Arhgap19 (Rho GTPase-activating protein 19), Mus musculus [Q8BRH3]

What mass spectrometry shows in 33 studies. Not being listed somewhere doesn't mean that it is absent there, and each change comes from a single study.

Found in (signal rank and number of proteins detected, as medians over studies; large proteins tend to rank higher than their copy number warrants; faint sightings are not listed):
  sciatic nerve — rank 3600 of 7000 (3 studies, 3300 to 4000)
  round spermatids — rank 3700 of 7000 (1 study)
  dorsal root ganglion — rank 4400 of 7900 (3 studies, 2200 to 5200)
  embryonic stem cells — rank 4400 of 7200 (4 studies, 2800 to 4900)
  CD8+ T cells — rank 5000 of 7100 (3 studies, 3700 to 5300)

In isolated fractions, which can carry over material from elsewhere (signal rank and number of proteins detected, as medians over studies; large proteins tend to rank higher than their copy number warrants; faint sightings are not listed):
  tail tendon, soluble fraction — rank 720 of 2600 (1 study)
  embryonic stem cells, chromatin — rank 1300 of 7900 (1 study)

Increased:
  B cells purified from lymph nodes of adult C57BL/6 mice; anti-CD40 + IL-4 (40 h) vs naive: quantified only in CD40 + IL-4 (n=3)
  B cells purified from lymph nodes of adult C57BL/6 mice; anti-IgM (40 h) vs naive: quantified only in IgM (n=3)
  B cells purified from lymph nodes of adult C57BL/6 mice; anti-IgM + anti-CD40 (40 h) vs naive: quantified only in IgM + CD40 (n=3)
  B cells purified from lymph nodes of adult C57BL/6 mice; anti-IgM + anti-CD40 + IL-4 (40 h) vs naive: quantified only in IgM + CD40 + IL-4 (n=3)
  B cells purified from lymph nodes of adult C57BL/6 mice; anti-IgM + IL-4 (40 h) vs naive: quantified only in IgM + IL-4 (n=3)
  activated OT-1 CD8 T cells expanded in culture from mouse lymph nodes, fixed and sorted by cell cycle phase; S phase vs late G1 phase: 2.5-fold (n=3)
  activated OT-1 CD8 T cells expanded in culture from mouse lymph nodes, fixed and sorted by cell cycle phase; G2 and M phase vs late G1 phase: 3.4-fold (n=3)
  CD8+ T cells from wild-type mice; CD3/CD28 stimulation for 48 h vs not stimulated, Foxk1 knockout: quantified only in KO 48 h (n=4)
  mouse embryonic stem cells (E14TG2a) differentiated towards epiblast-like cells; 24 h of epiblast-like cell induction vs untreated: 1.8-fold (n=4)
  mouse embryonic stem cells (E14TG2a) differentiated towards epiblast-like cells; 48 h of epiblast-like cell induction vs untreated: 2.1-fold (n=4)
  mouse E14Tg2a embryonic stem cells; serum/LIF steady state vs 2iL ground state: quantified only in SL steady state (n=3)
  mouse E14Tg2a embryonic stem cells; epiblast-like stem cells (72 h) vs 2iL ground state: quantified only in EpiLSC (n=3)
  mouse E14Tg2a embryonic stem cells; 2iL to serum/LIF for 1 day vs 2iL: quantified only in SL day 1 (n=3)
  mouse E14Tg2a embryonic stem cells; 2iL to serum/LIF for 3 days vs 2iL: quantified only in SL day 3 (n=3)
  Lin-negative leukemia stem cells sorted from spleens of leukemic mice; Slc6a6 (TauT) knockout vs wild type: 1.5-fold (n=5)
  sorted male germ cells from mouse testis; zygotene vs leptotene spermatocytes: 1.7-fold (n=3)
  sorted male germ cells from mouse testis; early pachytene vs zygotene spermatocytes: 2.3-fold (n=3)

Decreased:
  splenic B cells from Cd23-cre mice activated for 24 h on CD40L-expressing feeder cells with IL-4; Eif4a1 knockout vs wild type: 17-fold (n=3)
  splenic CD23+ B cells from mice, purified and stimulated in vitro; TLR9 ligand added vs none, in Rock1 knockout B cells stimulated with anti-IgM and anti-CD40: 1.3-fold (n=4)
  mouse Ba/F3 pro-B cells expressing JAK2 V617F; Ybx1 shRNA knockdown vs non-targeting shRNA: 3.6-fold (n=4)
  cultured Kras-driven mouse cancer cells (PMXS vector control line); 24 h starvation vs untreated: 1.5-fold (n=3)
  primary CD4+ T cells from mice transduced with an empty vector; CD3/CD28 activation for 24 h vs non-stimulated, empty vector: 1.8-fold (n=4)
  primary CD4+ T cells from mice transduced with an empty vector; CD3/CD28 activation for 48 h vs non-stimulated, empty vector: 1.8-fold (n=4)
  mouse embryonic fibroblasts with non-phosphorylatable eIF2α (S51A, A/A); 200 nM halofuginone (5 h) vs untreated, in eIF2α A/A cells: 1.5-fold (n=2)
  mouse EPP2 pancreatic cancer cells with doxycycline-induced Cas9; Ctu1 knockout vs control, both with 50 nM rapamycin: 1.6-fold (n=5)
  mouse EPP2 pancreatic cancer cells with doxycycline-induced Cas9; Elp3 knockout vs control, both with 50 nM rapamycin: 1.7-fold (n=5)
  mouse EPP2 pancreatic cancer cells with doxycycline-induced Cas9; 50 nM rapamycin (40 h) vs DMSO in Ctu1 knockout cells: 1.5-fold (n=5)
  mouse EPP2 pancreatic cancer cells with doxycycline-induced Cas9; 50 nM rapamycin (40 h) vs DMSO in Elp3 knockout cells: 1.9-fold (n=5)
  mouse embryonic stem cell-derived gastruloids; 48 h vs 0 h: quantified only in 0 h (n=3)
  mouse embryonic stem cell-derived gastruloids; 72 h vs 0 h: quantified only in 0 h (n=3)
  mouse embryonic stem cell-derived gastruloids; 96 h vs 0 h: quantified only in 0 h (n=3)
  mouse embryonic stem cell-derived gastruloids; 120 h vs 0 h: 1.7-fold (n=3)
  MutuDC dendritic cell line from mouse; bafilomycin A1 vs mock: 4.3-fold (n=3)
  sorted male germ cells from mouse testis; round spermatids vs late diplotene spermatocytes: 2.6-fold (n=3)

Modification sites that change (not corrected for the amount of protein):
  S31 phosphorylation (Q8BRH3): mouse embryonic stem cells grown in SILAC medium; etoposide (0.5 µM, 4 h) vs untreated: 1.7-fold lower (n=2)
  S420 phosphorylation (Q8BRH3): mouse Ba/F3 pro-B cells expressing JAK2; JAK2 V617F vs wild-type JAK2, both untreated: 2.2-fold higher (n=4)
  S420 phosphorylation (Q8BRH3): mouse Ba/F3 pro-B cells expressing JAK2; EPO vs untreated, wild-type JAK2: 2.5-fold higher (n=4)
  S420 phosphorylation (Q8BRH3): mouse Ba/F3 pro-B cells expressing JAK2; ruxolitinib and EPO vs EPO alone, wild-type JAK2: 4.8-fold lower (n=4)
  S420 phosphorylation (Q8BRH3): mouse Ba/F3 pro-B cells expressing JAK2 V617F; Ybx1 shRNA knockdown vs non-targeting shRNA: 1.6-fold lower (n=4)
  S422 phosphorylation (Q8BRH3): mouse Ba/F3 pro-B cells expressing JAK2; JAK2 V617F vs wild-type JAK2, both untreated: 2.8-fold higher (n=4)
  S422 phosphorylation (Q8BRH3): mouse Ba/F3 pro-B cells expressing JAK2; EPO vs untreated, wild-type JAK2: 3.2-fold higher (n=4)
  S422 phosphorylation (Q8BRH3): mouse Ba/F3 pro-B cells expressing JAK2; ruxolitinib and EPO vs EPO alone, wild-type JAK2: 6.8-fold lower (n=4)
  S422 phosphorylation (Q8BRH3): mouse Ba/F3 cells expressing FLT3-ITD with the insertion in the juxtamembrane domain; quizartinib (24 h) vs untreated: 2.6-fold lower (n=4)
  S422 phosphorylation (Q8BRH3): Erk1-knockout, Erk2-null mouse embryonic stem cells expressing analogue-sensitive Erk2 Q103A and inducible cRAF-ErT2; 4OHT induction of cRAF-ErT2 (2 h) vs non-induced, both with DMSO: 2.1-fold higher (n=3)
  S422 phosphorylation (Q8BRH3): Erk1-knockout, Erk2-null mouse embryonic stem cells expressing analogue-sensitive Erk2 Q103A and inducible cRAF-ErT2; 1-NM-PP1 vs DMSO pretreatment, both with 4OHT induction: 1.7-fold lower (n=3)
  S424 phosphorylation (Q8BRH3): mouse embryonic stem cells grown in SILAC medium; etoposide (0.5 µM, 4 h) vs untreated: 1.7-fold lower (n=2)
  S444 phosphorylation (Q8BRH3): mouse Ba/F3 cells expressing FLT3-ITD with the insertion in the juxtamembrane domain; quizartinib (24 h) vs untreated: 2.3-fold lower (n=4)
  S468 and/or T476 phosphorylation (Q8BRH3): Erk1-knockout, Erk2-null mouse embryonic stem cells expressing analogue-sensitive Erk2 Q103A and inducible cRAF-ErT2; 4OHT induction of cRAF-ErT2 (2 h) vs non-induced, both with DMSO: 1.5-fold higher (n=3)